MAL7P1.162 – Dynein heavy chain-like protein 1, Plasmodium falciparum

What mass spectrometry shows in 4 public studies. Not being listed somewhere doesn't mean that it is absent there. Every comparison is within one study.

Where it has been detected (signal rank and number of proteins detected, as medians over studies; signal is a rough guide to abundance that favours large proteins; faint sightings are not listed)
ookinetes  rank 610 of 1400 (1 study)
gametocytes  rank 1100 of 3300 (2 studies, 640 to 1500)
stage V gametocytes  rank 880 of 2300 (1 study)
cultured cells  rank 1400 of 4100 (1 study)

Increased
DPL deletion vs wild type, day 6 — Plasmodium falciparum IGP2 gametocytes in cultured human red blood cells — 2.1x (n=4)
DPL deletion vs wild type, day 9 — Plasmodium falciparum IGP2 gametocytes in cultured human red blood cells — 2.1x (n=4)

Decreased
GID1 knockout vs wild type — Plasmodium falciparum parasites in cultured human red blood cells, whole cell lysate — 1.5x (n=5)
GID2 knockout vs wild type — Plasmodium falciparum parasites in cultured human red blood cells, whole cell lysate — 2.7x (n=5)
GD1 knockout vs wild type, day 3 — Plasmodium falciparum gametocytes in cultured human red blood cells — 1.6x (n=5)
GD1 knockout vs wild type, day 5 — Plasmodium falciparum gametocytes in cultured human red blood cells — 2.1x (n=5)